XP_003124081.1 histidine--tRNA ligase, cytoplasmic isoform X2, Sus scrofa

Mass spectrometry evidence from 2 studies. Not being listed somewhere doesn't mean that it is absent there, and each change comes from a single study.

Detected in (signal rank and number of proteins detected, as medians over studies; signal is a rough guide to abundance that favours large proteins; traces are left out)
* skeletal muscle | #780 of 2100 (1 study)
* muscle satellite cells | #1200 of 2700 (1 study)
* skeletal muscle (thigh) | #1100 of 1700 (1 study)